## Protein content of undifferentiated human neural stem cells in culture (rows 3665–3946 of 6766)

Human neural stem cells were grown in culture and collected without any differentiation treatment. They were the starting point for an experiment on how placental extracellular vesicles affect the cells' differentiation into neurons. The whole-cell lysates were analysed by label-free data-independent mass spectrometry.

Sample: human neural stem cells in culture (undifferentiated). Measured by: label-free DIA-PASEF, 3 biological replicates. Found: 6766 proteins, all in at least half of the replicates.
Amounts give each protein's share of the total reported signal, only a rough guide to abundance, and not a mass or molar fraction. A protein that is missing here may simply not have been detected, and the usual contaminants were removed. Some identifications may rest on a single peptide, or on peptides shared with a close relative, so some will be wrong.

rank	symbol	protein_id	abundance (ppm)	seen_in
3665	EPHB3	P54753	28	3/3
3666	ACYP1	P07311	28	3/3
3667	RRAGA	Q7L523	28	3/3
3668	CEP43	O95684	28	3/3
3669	TRIOBP	Q9H2D6	28	3/3
3670	ZC3H13	Q5T200	28	3/3
3671	CCDC12	Q8WUD4	28	3/3
3672	TRMT6	Q9UJA5	28	3/3
3673	FNTB	P49356	28	3/3
3674	DGUOK	Q16854	28	3/3
3675	BTF3	P20290	28	3/3
3676	CTCF	P49711	28	3/3
3677	TBPL1	P62380	28	3/3
3678	WRAP53	Q9BUR4	28	3/3
3679	RBM27	Q9P2N5	28	3/3
3680	ACSF2	Q96CM8	28	3/3
3681	CUX1	P39880	28	3/3
3682	DHX57	Q6P158	28	3/3
3683	CDH4	P55283	28	3/3
3684	ANKLE2	Q86XL3	28	3/3
3685	SKIC3	Q6PGP7	28	3/3
3686	MT-ND4	P03905	28	3/3
3687	MED23	Q9ULK4	28	3/3
3688	PI4KB	Q9UBF8	28	3/3
3689	USF1	P22415	28	3/3
3690	SGCB	Q16585	28	3/3
3691	OSBPL9	Q96SU4	28	3/3
3692	FOXK2	Q01167	28	3/3
3693	TNPO2	O14787	28	3/3
3694	ANKEF1	Q9NU02	28	3/3
3695	ZNF532	Q9HCE3	28	3/3
3696	BAZ1A	Q9NRL2	28	3/3
3697	LTV1	Q96GA3	28	3/3
3698	CAAP1	Q9H8G2	28	3/3
3699	ABR	Q12979	28	3/3
3700	MRPS15	P82914	28	3/3
3701	SLC25A10	Q9UBX3	28	3/3
3702	ERBIN	Q96RT1	28	3/3
3703	SNAP29	O95721	28	3/3
3704	ZNF346	Q9UL40	28	3/3
3705	HDHD2	Q9H0R4	28	3/3
3706	POLR3F	Q9H1D9	28	3/3
3707	ZNF148	Q9UQR1	28	3/3
3708	AKAP13	Q12802	28	3/3
3709	YIPF5	Q969M3	28	3/3
3710	AVEN	Q9NQS1	28	3/3
3711	MGRN1	O60291	28	3/3
3712	CROCC	Q5TZA2	28	3/3
3713	ZDHHC17	Q8IUH5	28	3/3
3714	WRNIP1	Q96S55	28	3/3
3715	ERI1	Q8IV48	28	3/3
3716	TMEM70	Q9BUB7	28	3/3
3717	TM9SF1	O15321	28	3/3
3718	BORCS5	Q969J3	28	3/3
3719	YES1	P07947	28	3/3
3720	PYCR3	Q53H96	28	3/3
3721	PPP4R3B	Q5MIZ7	28	3/3
3722	SPEN	Q96T58	28	3/3
3723	RNF25	Q96BH1	28	3/3
3724	COMMD10	Q9Y6G5	28	3/3
3725	GLA	P06280	28	3/3
3726	ARMC8	Q8IUR7	28	3/3
3727	NOL9	Q5SY16	28	3/3
3728	PPM1A	P35813	28	3/3
3729	XPNPEP3	Q9NQH7	28	3/3
3730	RINT1	Q6NUQ1	28	3/3
3731	TPMT	P51580	28	3/3
3732	BICD2	Q8TD16	28	3/3
3733	SCAMP2	O15127	28	3/3
3734	GLE1	Q53GS7	28	3/3
3735	ARSA	P15289	28	3/3
3736	IFI16	Q16666	28	3/3
3737	ADGRL2	O95490	28	3/3
3738	SMAP	O00193	27	3/3
3739	MRPS35	P82673	27	3/3
3740	CNOT7	Q9UIV1	27	3/3
3741	COX20	Q5RI15	27	3/3
3742	ZNF768	Q9H5H4	27	3/3
3743	IBA57	Q5T440	27	3/3
3744	TRAPPC4	Q9Y296	27	3/3
3745	DHX37	Q8IY37	27	3/3
3746	LNPEP	Q9UIQ6	27	3/3
3747	MAL2	Q969L2	27	3/3
3748	PPP2R5B	Q15173	27	3/3
3749	SRCAP	Q6ZRS2	27	3/3
3750	PPP3CB	P16298	27	3/3
3751	CHD3	Q12873	27	3/3
3752	PTPRS	Q13332	27	3/3
3753	TNIK	Q9UKE5	27	3/3
3754	POLR3C	Q9BUI4	27	3/3
3755	FUT8	Q9BYC5	27	3/3
3756	ANAPC5	Q9UJX4	27	3/3
3757	TDRKH	Q9Y2W6	27	3/3
3758	PURB	Q96QR8	27	3/3
3759	GRK2	P25098	27	3/3
3760	PGR	P06401	27	3/3
3761	MORC3	Q14149	27	3/3
3762	FAT1	Q14517	27	3/3
3763	GALE	Q14376	27	3/3
3764	JAG1	P78504	27	3/3
3765	PATL1	Q86TB9	27	3/3
3766	BMI1	P35226	27	3/3
3767	QPCTL	Q9NXS2	27	3/3
3768	SLC12A4	Q9UP95	27	3/3
3769	PHF21A	Q96BD5	27	3/3
3770	IRF2BP2	Q7Z5L9	27	3/3
3771	PHF10	Q8WUB8	27	3/3
3772	SNF8	Q96H20	27	3/3
3773	POLR3A	O14802	27	3/3
3774	SNIP1	Q8TAD8	27	3/3
3775	GCA	P28676	27	3/3
3776	MRPS12	O15235	27	3/3
3777	C1orf122	Q6ZSJ8	27	3/3
3778	FNDC3B	Q53EP0	27	3/3
3779	TRMT2A	Q8IZ69	27	3/3
3780	SCAF11	Q99590	27	3/3
3781	ARHGAP35	Q9NRY4	27	3/3
3782	RGPD3	A6NKT7	27	2/3
3783	MMGT1	Q8N4V1	27	3/3
3784	CUTC	Q9NTM9	27	3/3
3785	SQSTM1	Q13501	27	3/3
3786	PIK3C3	Q8NEB9	27	3/3
3787	EEFSEC	P57772	27	3/3
3788	PROM1	O43490	27	3/3
3789	RABEP2	Q9H5N1	27	3/3
3790	DLGAP5	Q15398	27	3/3
3791	LANCL2	Q9NS86	27	3/3
3792	CHEK2	O96017	27	3/3
3793	ATP6V0A2	Q9Y487	27	3/3
3794	LIG4	P49917	27	3/3
3795	MAPK12	P53778	27	3/3
3796	TRIM27	P14373	27	3/3
3797	BCL10	O95999	27	3/3
3798	ITGA3	P26006	27	3/3
3799	AGA	P20933	27	3/3
3800	C1orf198	Q9H425	27	3/3
3801	AIDA	Q96BJ3	27	3/3
3802	SEPTIN10	Q9P0V9	27	3/3
3803	FNBP1L	Q5T0N5	27	3/3
3804	WAPL	Q7Z5K2	27	3/3
3805	TIMM10B	Q9Y5J6	27	3/3
3806	NBAS	A2RRP1	27	3/3
3807	PIAS1	O75925	27	3/3
3808	ARHGAP12	Q8IWW6	27	3/3
3809	NAV1	Q8NEY1	27	3/3
3810	ARL15	Q9NXU5	27	3/3
3811	TMEM165	Q9HC07	27	3/3
3812	RAB39B	Q96DA2	27	3/3
3813	GGPS1	O95749	26	3/3
3814	PHF14	O94880	26	3/3
3815	WDR73	Q6P4I2	26	3/3
3816	CCNB1	P14635	26	3/3
3817	MON2	Q7Z3U7	26	3/3
3818	RIPOR1	Q6ZS17	26	3/3
3819	UPF2	Q9HAU5	26	3/3
3820	ARL8A	Q96BM9	26	3/3
3821	STAU2	Q9NUL3	26	3/3
3822	NLE1	Q9NVX2	26	3/3
3823	CDC40	O60508	26	3/3
3824	WDR54	Q9H977	26	3/3
3825	INPP5F	Q9Y2H2	26	3/3
3826	CWC27	Q6UX04	26	3/3
3827	INTS7	Q9NVH2	26	3/3
3828	MECP2	P51608	26	3/3
3829	RNF181	Q9P0P0	26	3/3
3830	RELA	Q04206	26	3/3
3831	TAF9B	Q9HBM6	26	3/3
3832	SDF2	Q99470	26	3/3
3833	IPO11	Q9UI26	26	3/3
3834	DUS3L	Q96G46	26	3/3
3835	ORC2	Q13416	26	3/3
3836	EIF4EBP2	Q13542	26	3/3
3837	F11R	Q9Y624	26	3/3
3838	MRPS17	Q9Y2R5	26	3/3
3839	KCT2	Q8NC54	26	3/3
3840	GMNN	O75496	26	3/3
3841	MAPK8IP3	Q9UPT6	26	3/3
3842	GOSR1	O95249	26	3/3
3843	CRELD2	Q6UXH1	26	3/3
3844	COQ5	Q5HYK3	26	3/3
3845	WDR46	O15213	26	3/3
3846	SINHCAF	Q9NP50	26	3/3
3847	SYNM	O15061	26	3/3
3848	MARK3	P27448	26	3/3
3849	PARD3	Q8TEW0	26	3/3
3850	ZNF668	Q96K58	26	3/3
3851	NSUN5	Q96P11	26	3/3
3852	TGFBR1	P36897	26	3/3
3853	MCAT	Q8IVS2	26	3/3
3854	SOX2	P48431	26	3/3
3855	ZFAND6	Q6FIF0	26	3/3
3856	BBLN	Q9BUW7	26	3/3
3857	COG4	Q9H9E3	26	3/3
3858	CD200	P41217	26	3/3
3859	FAM20B	O75063	26	3/3
3860	GPM6B	Q13491	26	3/3
3861	KDM5B	Q9UGL1	26	3/3
3862	SMIM12	Q96EX1	26	3/3
3863	ARHGEF40	Q8TER5	26	3/3
3864	TTC9C	Q8N5M4	26	3/3
3865	AGPAT3	Q9NRZ7	26	3/3
3866	TIMMDC1	Q9NPL8	26	3/3
3867	SLC7A5	Q01650	26	3/3
3868	CHCHD4	Q8N4Q1	26	3/3
3869	ZNF598	Q86UK7	26	3/3
3870	NOSIP	Q9Y314	26	3/3
3871	USP15	Q9Y4E8	26	3/3
3872	UBA5	Q9GZZ9	26	3/3
3873	RPAP1	Q9BWH6	26	3/3
3874	CHTF18	Q8WVB6	26	3/3
3875	HTT	P42858	26	3/3
3876	FAM162A	Q96A26	26	3/3
3877	NHEJ1	Q9H9Q4	26	3/3
3878	USP48	Q86UV5	26	3/3
3879	RBPMS2	Q6ZRY4	26	3/3
3880	QSOX2	Q6ZRP7	26	3/3
3881	PAAF1	Q9BRP4	26	3/3
3882	CHMP6	Q96FZ7	26	3/3
3883	NSUN4	Q96CB9	26	3/3
3884	COMMD4	Q9H0A8	26	3/3
3885	HAUS8	Q9BT25	26	3/3
3886	NDUFS6	O75380	26	3/3
3887	MCM3AP	O60318	25	3/3
3888	MTMR6	Q9Y217	25	3/3
3889	PIK3C2A	O00443	25	3/3
3890	TAF6L	Q9Y6J9	25	3/3
3891	ARB2A	Q8WUF8	25	3/3
3892	GMIP	Q9P107	25	3/3
3893	GNE	Q9Y223	25	3/3
3894	DHX35	Q9H5Z1	25	3/3
3895	PDP1	Q9P0J1	25	3/3
3896	CD81	P60033	25	3/3
3897	SYNGR2	O43760	25	3/3
3898	NCBP2AS2	Q69YL0	25	3/3
3899	OVCA2	Q8WZ82	25	3/3
3900	PALS1	Q8N3R9	25	3/3
3901	POLD3	Q15054	25	3/3
3902	DERPC	P0CG12	25	3/3
3903	FAM133B	Q5BKY9	25	3/3
3904	PPCS	Q9HAB8	25	3/3
3905	TSSC4	Q9Y5U2	25	3/3
3906	RAD18	Q9NS91	25	3/3
3907	POP7	O75817	25	3/3
3908	AVL9	Q8NBF6	25	3/3
3909	ATM	Q13315	25	3/3
3910	MED6	O75586	25	3/3
3911	HEBP2	Q9Y5Z4	25	3/3
3912	AS3MT	Q9HBK9	25	3/3
3913	VEZT	Q9HBM0	25	3/3
3914	DENND2B	P78524	25	3/3
3915	WDR6	Q9NNW5	25	3/3
3916	CDK7	P50613	25	3/3
3917	NAGLU	P54802	25	3/3
3918	SNCA	P37840	25	3/3
3919	TTC19	Q6DKK2	25	3/3
3920	AATF	Q9NY61	25	3/3
3921	FYN	P06241	25	3/3
3922	SACS	Q9NZJ4	25	3/3
3923	CD320	Q9NPF0	25	3/3
3924	BRAF	P15056	25	3/3
3925	RIPK1	Q13546	25	3/3
3926	TARS2	Q9BW92	25	3/3
3927	DDX51	Q8N8A6	25	3/3
3928	STXBP3	O00186	25	3/3
3929	NUDT16	Q96DE0	25	3/3
3930	INPPL1	O15357	25	3/3
3931	DNAJB2	P25686	25	3/3
3932	SPPL2B	Q8TCT7	25	3/3
3933	UBE2Z	Q9H832	25	3/3
3934	SESN2	P58004	25	3/3
3935	IFT25	Q9Y547	25	3/3
3936	NLGN4X	Q8N0W4	25	3/3
3937	COG2	Q14746	25	3/3
3938	KLHL9	Q9P2J3	25	3/3
3939	SOS1	Q07889	25	3/3
3940	EIF4E2	O60573	25	3/3
3941	FBXW11	Q9UKB1	25	3/3
3942	FBLIM1	Q8WUP2	25	3/3
3943	SMARCAD1	Q9H4L7	25	3/3
3944	NUDCD3	Q8IVD9	25	3/3
3945	DNAJC16	Q9Y2G8	25	3/3
3946	SFXN5	Q8TD22	25	3/3